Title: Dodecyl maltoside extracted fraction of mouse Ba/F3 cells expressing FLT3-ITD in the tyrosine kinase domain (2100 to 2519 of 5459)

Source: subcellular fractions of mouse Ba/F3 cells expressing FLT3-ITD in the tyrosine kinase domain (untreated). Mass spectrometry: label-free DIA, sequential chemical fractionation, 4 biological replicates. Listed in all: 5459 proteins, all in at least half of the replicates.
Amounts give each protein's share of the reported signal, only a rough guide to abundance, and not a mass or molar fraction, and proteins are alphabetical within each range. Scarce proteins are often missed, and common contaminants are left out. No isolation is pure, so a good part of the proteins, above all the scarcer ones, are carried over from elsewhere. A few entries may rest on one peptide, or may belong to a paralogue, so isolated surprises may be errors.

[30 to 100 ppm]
2010005H15Rik; Acot8 (Acyl-coenzyme A thioesterase 8); Acp2 (Lysosomal acid phosphatase); Actr2 (Actin-related protein 2); Adam15 (Disintegrin and metalloproteinase domain-containing protein 15); Adam8 (Disintegrin and metalloproteinase domain-containing protein 8); Adipor1 (Adiponectin receptor protein 1); Afg1l (AFG1-like ATPase); Agl; Ahsa1 (Activator of 90 kDa heat shock protein ATPase homolog 1); Amacr (Alpha-methylacyl-CoA racemase); Aprt (Adenine phosphoribosyltransferase); Arf6 (ADP-ribosylation factor 6); Atp11a (Phospholipid-transporting ATPase IH); Atp1a4 (Sodium/potassium-transporting ATPase subunit alpha-4); Bmp2k (BMP-2-inducible protein kinase); Bub3 (Mitotic checkpoint protein BUB3); Camlg (Guided entry of tail-anchored proteins factor CAMLG); Cand1 (Cullin-associated NEDD8-dissociated protein 1); Cars2 (Probable cysteine--tRNA ligase, mitochondrial); Ccar1 (Cell division cycle and apoptosis regulator protein 1).
Ccdc127 (Coiled-coil domain-containing protein 127); Ccdc22 (Coiled-coil domain-containing protein 22); Ccdc51 (Mitochondrial potassium channel); Ccpg1 (Cell cycle progression protein 1); Cdk1 (Cyclin-dependent kinase 1); Cdk5rap1 (Mitochondrial tRNA methylthiotransferase CDK5RAP1); Chmp4b (Charged multivesicular body protein 4b); Clcn5 (H(+)/Cl(-) exchange transporter 5); Cnot1 (CCR4-NOT transcription complex subunit 1); Copg2 (Coatomer subunit gamma-2); Cox11 (Cytochrome c oxidase assembly protein COX11, mitochondrial); Cpsf6 (Cleavage and polyadenylation specificity factor subunit 6); Daglb (Diacylglycerol lipase-beta); Dars; Dctn2 (Dynactin subunit 2); Dctn4 (Dynactin subunit 4); Ddx42 (ATP-dependent RNA helicase DDX42); Dhrs13 (Dehydrogenase/reductase SDR family member 13); Dmap1 (DNA methyltransferase 1-associated protein 1); Dnlz (DNL-type zinc finger protein); Dync1h1 (Cytoplasmic dynein 1 heavy chain 1).
Dynll1 (Dynein light chain 1, cytoplasmic); Eif3k (Eukaryotic translation initiation factor 3 subunit K); Eif3l (Eukaryotic translation initiation factor 3 subunit L); Eif4g1 (Eukaryotic translation initiation factor 4 gamma 1); Eprs; Etfrf1 (Electron transfer flavoprotein regulatory factor 1); Fhit (Bis(5'-adenosyl)-triphosphatase); Fip1l1 (Pre-mRNA 3'-end-processing factor FIP1); Flot1 (Flotillin-1); G6pdx (Glucose-6-phosphate 1-dehydrogenase X); Gba2 (Non-lysosomal glucosylceramidase); Glrx2 (Glutaredoxin-2, mitochondrial); Gm6133; Gna11 (Guanine nucleotide-binding protein subunit alpha-11); Gns (N-acetylglucosamine-6-sulfatase); Golim4 (Golgi integral membrane protein 4); Gpx1 (Glutathione peroxidase 1); Grn (Progranulin); Gsn (Gelsolin); Hdhd2 (Haloacid dehalogenase-like hydrolase domain-containing protein 2); Heatr1.
Il1rap (Interleukin-1 receptor accessory protein); Ilvbl (2-hydroxyacyl-CoA lyase 2); Impdh2 (Inosine-5'-monophosphate dehydrogenase 2); Ipo5 (Importin-5); Isoc1 (Isochorismatase domain-containing protein 1); Lactb2 (Endoribonuclease LACTB2); Lonp2 (Lon protease homolog 2, peroxisomal); Lsm12 (Protein LSM12); Lsm7 (U6 snRNA-associated Sm-like protein LSm7); Mettl8 (tRNA N(3)-cytidine methyltransferase METTL8, mitochondrial); Mgst3 (Glutathione S-transferase 3, mitochondrial); Mocs1 (Molybdenum cofactor biosynthesis protein 1); Mpv17 (Mitochondrial inner membrane protein Mpv17); Mrpl35 (Large ribosomal subunit protein bL35m); Mterf3 (Transcription termination factor 3, mitochondrial); Mtrf1l (Peptide chain release factor 1-like, mitochondrial); Naaa (N-acylethanolamine-hydrolyzing acid amidase); Ncoa4 (Nuclear receptor coactivator 4); Nfxl1; Ngp (Neutrophilic granule protein); Npc1 (NPC intracellular cholesterol transporter 1).
Nsfl1c (NSFL1 cofactor p47); Numa1 (Nuclear mitotic apparatus protein 1); Pafah1b1 (Platelet-activating factor acetylhydrolase IB subunit beta); Pbxip1 (Pre-B-cell leukemia transcription factor-interacting protein 1); Pex26 (Peroxisome assembly protein 26); Phf23 (PHD finger protein 23); Phf5a (PHD finger-like domain-containing protein 5A); Pi4k2b (Phosphatidylinositol 4-kinase type 2-beta); Pla2g15 (Lysosomal phospholipase A and acyltransferase); Plin2 (Perilipin-2); Pml (Protein PML); Psmb3 (Proteasome subunit beta type-3); Psmd12 (26S proteasome non-ATPase regulatory subunit 12); Psmd3 (26S proteasome non-ATPase regulatory subunit 3); Ptpa (Serine/threonine-protein phosphatase 2A activator); Ptpn4 (Tyrosine-protein phosphatase non-receptor type 4); Puf60 (Poly(U)-binding-splicing factor PUF60); Rab22a (Ras-related protein Rab-22A); Rab3gap2 (Rab3 GTPase-activating protein non-catalytic subunit); Rbmx (RNA-binding motif protein, X chromosome); Rfc2 (Replication factor C subunit 2).
Riox1 (Ribosomal oxygenase 1); Rnf121 (E3 ubiquitin ligase Rnf121); Rnf126 (E3 ubiquitin-protein ligase RNF126); Rpia (Ribose-5-phosphate isomerase); Rprd1b (Regulation of nuclear pre-mRNA domain-containing protein 1B); Rras2 (Ras-related protein R-Ras2); Rrs1 (Ribosome biogenesis regulatory protein homolog); S100a11 (Protein S100-A11); S100a6 (Protein S100-A6); Scrib (Protein scribble homolog); Sdcbp (Syntenin-1); Sdhaf1 (Succinate dehydrogenase assembly factor 1, mitochondrial); Sell (L-selectin); Sf3a1 (Splicing factor 3A subunit 1); Sidt2 (SID1 transmembrane family member 2); Sirt4 (NAD-dependent protein lipoamidase sirtuin-4, mitochondrial); Slc25a17 (Peroxisomal membrane protein PMP34); Slc25a45 (Solute carrier family 25 member 45); Slc31a1 (High affinity copper uptake protein 1); Slc44a2 (Choline transporter-like protein 2); Snw1 (SNW domain-containing protein 1).
Snx1 (Sorting nexin-1); Snx2 (Sorting nexin-2); Snx27 (Sorting nexin-27); Spns2 (Sphingosine-1-phosphate transporter SPNS2); Srsf11; St3gal1 (CMP-N-acetylneuraminate-beta-galactosamide-alpha-2,3-sialyltransferase 1); Stk24 (Serine/threonine-protein kinase 24); Stom (Stomatin); Strap (Serine-threonine kinase receptor-associated protein); Strbp (Spermatid perinuclear RNA-binding protein); Stx18 (Syntaxin-18); Sumo1 (Small ubiquitin-related modifier 1); Sytl1 (Synaptotagmin-like protein 1); Tcof1 (Treacle protein); Tgoln2 (Trans-Golgi network integral membrane protein 2); Tial1 (Nucleolysin TIAR); Tmem106b (Transmembrane protein 106B); Tmem185b (Transmembrane protein 185B); Tmlhe (Trimethyllysine dioxygenase, mitochondrial); Tpp1 (Tripeptidyl-peptidase 1); Tpt1 (Translationally-controlled tumor protein).
Trmu (Mitochondrial tRNA-specific 2-thiouridylase 1); Ttc13; Tuba8 (Tubulin alpha-8 chain); Tubb6 (Tubulin beta-6 chain); Tvp23b (Golgi apparatus membrane protein TVP23 homolog B); Ube2k (Ubiquitin-conjugating enzyme E2 K); Ubl3 (Ubiquitin-like protein 3); Ubqln2 (Ubiquilin-2); Vezt (Vezatin); Washc2 (WASH complex subunit 2); Wwp2 (NEDD4-like E3 ubiquitin-protein ligase WWP2); Zdhhc3 (Palmitoyltransferase ZDHHC3).

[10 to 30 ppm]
Aars; Abcd4 (Lysosomal cobalamin transporter ABCD4); Abce1 (ATP-binding cassette sub-family E member 1); Acbd5 (Acyl-CoA-binding domain-containing protein 5); Acly (ATP-citrate synthase); Acox1 (Peroxisomal acyl-coenzyme A oxidase 1); Acsl6 (Long-chain-fatty-acid--CoA ligase 6); Actl6a (Actin-like protein 6A); Adh5 (Alcohol dehydrogenase class-3); Adipor2 (Adiponectin receptor protein 2); Adss; Aga (N(4)-(beta-N-acetylglucosaminyl)-L-asparaginase); Ahcyl2 (Putative adenosylhomocysteinase 3); Aip (AH receptor-interacting protein); Ak6 (Adenylate kinase isoenzyme 6); Akr1b1 (Aldo-keto reductase family 1 member B1); Angpt1 (Angiopoietin-1).
Antxr2 (Anthrax toxin receptor 2); Anxa11 (Annexin A11); Anxa3 (Annexin A3); Anxa7 (Annexin A7); Aph1a (Gamma-secretase subunit APH-1A); Api5 (Apoptosis inhibitor 5); Arfip1 (Arfaptin-1); Arhgap1 (Rho GTPase-activating protein 1); Arih2 (E3 ubiquitin-protein ligase ARIH2); Arpc3 (Actin-related protein 2/3 complex subunit 3); Atp13a3 (Polyamine-transporting ATPase 13A3); Atp5a1; Borcs5 (BLOC-1-related complex subunit 5); Brd1 (Bromodomain-containing protein 1); Cacna1e (Voltage-dependent R-type calcium channel subunit alpha-1E); Cad (Multifunctional protein CAD); Carm1 (Histone-arginine methyltransferase CARM1).
Ccdc124 (Coiled-coil domain-containing protein 124); Ccdc71 (Coiled-coil domain-containing protein 71); Cdc5l (Cell division cycle 5-like protein); Cemip2 (Cell surface hyaluronidase); Chpt1 (Cholinephosphotransferase 1); Chtop (Chromatin target of PRMT1 protein); Clec2i (C-type lectin domain family 2 member I); Cnep1r1 (Nuclear envelope phosphatase-regulatory subunit 1); Cnnm2 (Metal transporter CNNM2); Coq2 (4-hydroxybenzoate polyprenyltransferase, mitochondrial); Cotl1 (Coactosin-like protein); Cox18 (Cytochrome c oxidase assembly protein COX18, mitochondrial); Cpne2 (Copine-2); Creld2 (Protein disulfide isomerase Creld2); Cryz (Quinone oxidoreductase); Csde1 (Cold shock domain-containing protein E1); Csnk2b (Casein kinase II subunit beta).
Ctdsp1 (Carboxy-terminal domain RNA polymerase II polypeptide A small phosphatase 1); Ctps2 (CTP synthase 2); Cyb5d2 (Neuferricin); D11Wsu47e; D17h6s53e (Uncharacterized protein C6orf47 homolog); Ddx18 (ATP-dependent RNA helicase DDX18); Dhfr (Dihydrofolate reductase); Dhrs3 (Short-chain dehydrogenase/reductase 3); Dhrsx (Polyprenol dehydrogenase); Dnajc16 (DnaJ homolog subfamily C member 16); Dpy19l1 (Protein C-mannosyl-transferase DPY19L1); Edf1 (Endothelial differentiation-related factor 1); Eif2a (Eukaryotic translation initiation factor 2A); Eif2s2 (Eukaryotic translation initiation factor 2 subunit 2); Eif3h (Eukaryotic translation initiation factor 3 subunit H); Elob (Elongin-B); Emilin1 (EMILIN-1).
Eml2 (Echinoderm microtubule-associated protein-like 2); Erg28 (Ergosterol biosynthetic protein 28 homolog); Exd2 (Exonuclease 3'-5' domain-containing protein 2); Fam76a (Protein FAM76A); Flnb (Filamin-B); FRRS1 (Ferric-chelate reductase 1); Ftsj3 (pre-rRNA 2'-O-ribose RNA methyltransferase FTSJ3); Fuca2 (Plasma alpha-L-fucosidase); G3bp2 (Ras GTPase-activating protein-binding protein 2); Gak (Cyclin-G-associated kinase); Gart (Trifunctional purine biosynthetic protein adenosine-3); Gbe1 (1,4-alpha-glucan-branching enzyme); Gcc2 (GRIP and coiled-coil domain-containing protein 2); Gcnt1 (Beta-1,3-galactosyl-O-glycosyl-glycoprotein beta-1,6-N-acetylglucosaminyltransferase); Get4 (Golgi to ER traffic protein 4 homolog); Ggps1 (Geranylgeranyl pyrophosphate synthase); Ggt1 (Glutathione hydrolase 1 proenzyme).
Glce (D-glucuronyl C5-epimerase); Glipr1 (Glioma pathogenesis-related protein 1); Glipr2 (Golgi-associated plant pathogenesis-related protein 1); Glo1 (Lactoylglutathione lyase); Glrx (Glutaredoxin-1); Gpr89a; Gstp1 (Glutathione S-transferase P 1); Gtpbp1 (GTP-binding protein 1); H2-T23 (H-2 class I histocompatibility antigen, D-37 alpha chain); Hemk1 (MTRF1L release factor glutamine methyltransferase); Hexa (Beta-hexosaminidase subunit alpha); Higd1a (HIG1 domain family member 1A, mitochondrial); Hip1 (Huntingtin-interacting protein 1); Hmgcs1 (Hydroxymethylglutaryl-CoA synthase, cytoplasmic); Hnrnph3; Hpcal1 (Hippocalcin-like protein 1); Hras (GTPase HRas).
Hs6st1 (Heparan-sulfate 6-O-sulfotransferase 1); Hspa1l (Heat shock 70 kDa protein 1-like); Incenp (Inner centromere protein); Inpp5k (Inositol polyphosphate 5-phosphatase K); Insr (Insulin receptor); Itprid2 (Protein ITPRID2); Lcp2 (Lymphocyte cytosolic protein 2); Lmf2 (Lipase maturation factor 2); Lmnb2 (Lamin-B2); Lsm8 (U6 snRNA-associated Sm-like protein LSm8); Luc7l (Putative RNA-binding protein Luc7-like 1); Luc7l2 (Putative RNA-binding protein Luc7-like 2); Luc7l3 (Luc7-like protein 3); Mapre1 (Microtubule-associated protein RP/EB family member 1); Mar-06; Minpp1 (Multiple inositol polyphosphate phosphatase 1); Mlkl (Mixed lineage kinase domain-like protein).
Mmab (Corrinoid adenosyltransferase MMAB); Mospd2 (Motile sperm domain-containing protein 2); Mpc2 (Mitochondrial pyruvate carrier 2); Mrpl51 (Large ribosomal subunit protein mL51); mt-Co3 (Cytochrome c oxidase subunit 3); Mta2 (Metastasis-associated protein MTA2); Mtfr1 (Mitochondrial fission regulator 1); Mtg2; Mtif3 (Translation initiation factor IF-3, mitochondrial); Mtor (Serine/threonine-protein kinase mTOR); Mtrex (Exosome RNA helicase MTR4); Myg1 (MYG1 exonuclease); Ndfip1 (NEDD4 family-interacting protein 1); Ndfip2 (NEDD4 family-interacting protein 2); Nedd8 (Ubiquitin-like protein NEDD8); Nemp1 (Nuclear envelope integral membrane protein 1); Nifk (MKI67 FHA domain-interacting nucleolar phosphoprotein).
Nip7 (60S ribosome subunit biogenesis protein NIP7 homolog); Nme6 (Nucleoside diphosphate kinase 6); Noct (Nocturnin); Nop53 (Ribosome biogenesis protein NOP53); Nop56 (Nucleolar protein 56); Nop58 (Nucleolar protein 58); Nrros (Transforming growth factor beta activator LRRC33); Nsun3 (tRNA (cytosine(34)-C(5))-methyltransferase, mitochondrial); Ntpcr (Cancer-related nucleoside-triphosphatase homolog); Nudt1 (Oxidized purine nucleoside triphosphate hydrolase); Nudt21 (Cleavage and polyadenylation specificity factor subunit 5); Nudt5 (ADP-sugar pyrophosphatase); Nup155 (Nuclear pore complex protein Nup155); Nup50 (Nuclear pore complex protein Nup50); Nusap1 (Nucleolar and spindle-associated protein 1); Nxpe5; Pam (Peptidyl-glycine alpha-amidating monooxygenase).
Pdcd5 (Programmed cell death protein 5); Pex1 (Peroxisomal ATPase PEX1); Pex3 (Peroxisomal biogenesis factor 3); Pfkl (ATP-dependent 6-phosphofructokinase, liver type); Pglyrp1 (Peptidoglycan recognition protein 1); Pgp (Glycerol-3-phosphate phosphatase); Pigb (GPI alpha-1,2-mannosyltransferase 3); Pigx (GPI alpha-1,4-mannosyltransferase I, stabilizing subunit); Plaa (Phospholipase A-2-activating protein); Plec (Plectin); Plscr3 (Phospholipid scramblase 3); Pnpo (Pyridoxine-5'-phosphate oxidase); Pold2 (DNA polymerase delta subunit 2); Pold3 (DNA polymerase delta subunit 3); Pomgnt1 (Protein O-linked-mannose beta-1,2-N-acetylglucosaminyltransferase 1); Ppil1 (Peptidyl-prolyl cis-trans isomerase-like 1); Ppp3ca (Protein phosphatase 3 catalytic subunit alpha).
Ppp3r1 (Calcineurin subunit B type 1); Prcd (Photoreceptor disk component PRCD); Prdx2 (Peroxiredoxin-2); Prepl (Prolyl endopeptidase-like); Prkaca (cAMP-dependent protein kinase catalytic subunit alpha); Prkar2a (cAMP-dependent protein kinase type II-alpha regulatory subunit); Psmd8 (26S proteasome non-ATPase regulatory subunit 8); Ptcd1 (Pentatricopeptide repeat-containing protein 1, mitochondrial); Ptdss1 (Phosphatidylserine synthase 1); Ptdss2 (Phosphatidylserine synthase 2); Purb (Transcriptional regulator protein Pur-beta); Pwp1 (Periodic tryptophan protein 1 homolog); Rab5if (GEL complex subunit OPTI); Rad23b (UV excision repair protein RAD23 homolog B); Rbm15 (RNA-binding protein 15); Rdx (Radixin); Retsat (All-trans-retinol 13,14-reductase).
Rfc5 (Replication factor C subunit 5); Rnf13 (E3 ubiquitin-protein ligase RNF13); Sars; Sart1 (U4/U6.U5 tri-snRNP-associated protein 1); Scaf11; Scap (Sterol regulatory element-binding protein cleavage-activating protein); Scpep1 (Retinoid-inducible serine carboxypeptidase); Sec23a (Protein transport protein Sec23A); Sec23b (Protein transport protein Sec23B); Sec23ip (SEC23-interacting protein); Sec24b; Seh1l (Nucleoporin SEH1); Selenbp1 (Methanethiol oxidase); Serinc1 (Serine incorporator 1); Setd2 (Histone-lysine N-methyltransferase SETD2); Sf3b4 (Splicing factor 3B subunit 4); Sil1 (Nucleotide exchange factor SIL1).
Sipa1l1 (Signal-induced proliferation-associated 1-like protein 1); Sirt5 (NAD-dependent protein deacylase sirtuin-5, mitochondrial); Slc17a5 (Sialin); Slc25a16 (Solute carrier family 25 member 16); Slc25a40 (Mitochondrial glutathione transporter SLC25A40); Slc29a2 (Equilibrative nucleoside transporter 2); Slc30a5 (Proton-coupled zinc antiporter SLC30A5); Slc35a2 (UDP-galactose translocator); Slc35a3 (UDP-N-acetylglucosamine transporter); Slc38a1 (Sodium-coupled neutral amino acid symporter 1); Slc7a6 (Y+L amino acid transporter 2); Smchd1 (Structural maintenance of chromosomes flexible hinge domain-containing protein 1); Smpd4 (Sphingomyelin phosphodiesterase 4); Smu1 (WD40 repeat-containing protein SMU1); Sppl3 (Signal peptide peptidase-like 3); Sri (Sorcin); Srp54 (Signal recognition particle subunit SRP54).
Srsf4 (Serine/arginine-rich splicing factor 4); Stard3nl (STARD3 N-terminal-like protein); Susd6 (Sushi domain-containing protein 6); Tapt1 (Transmembrane anterior posterior transformation protein 1); Tfr2 (Transferrin receptor protein 2); Tm2d2 (TM2 domain-containing protein 2); Tmem131 (Transmembrane protein 131); Tmem164 (Transmembrane protein 164); Tmem167b (Protein kish-B); Tmem175 (Endosomal/lysosomal proton channel TMEM175); Tmem192 (Transmembrane protein 192); Tmem223 (Transmembrane protein 223); Tmem245 (Transmembrane protein 245); Tmem259 (Membralin); Tmem41b (Transmembrane protein 41B); Tmem68 (DGAT1/2-independent enzyme synthesizing storage lipids); Tmem9 (Proton-transporting V-type ATPase complex assembly regulator TMEM9).
Tpr (Nucleoprotein TPR); Tprg1l (Tumor protein p63-regulated gene 1-like protein); Trim59 (Tripartite motif-containing protein 59); Trpm7 (Transient receptor potential cation channel subfamily M member 7); Trub2 (Pseudouridylate synthase TRUB2, mitochondrial); Tsnax (Translin-associated protein X); Tspan14 (Tetraspanin-14); Txnl1 (Thioredoxin-like protein 1); Ube2i (SUMO-conjugating enzyme UBC9); Uchl3 (Ubiquitin carboxyl-terminal hydrolase isozyme L3); Ugcg (Ceramide glucosyltransferase); Usp7 (Ubiquitin carboxyl-terminal hydrolase 7); Vps13c (Intermembrane lipid transfer protein VPS13C); Wbp11 (WW domain-binding protein 11); Wdr91 (WD repeat-containing protein 91); Wrb; Xylt1 (Xylosyltransferase 1).
Yipf6 (Protein YIPF6); Ylpm1 (YLP motif-containing protein 1); Zcchc8 (Zinc finger CCHC domain-containing protein 8); Zdhhc5 (Palmitoyltransferase ZDHHC5); Znf706 (Zinc finger protein 706); Zranb2 (Zinc finger Ran-binding domain-containing protein 2).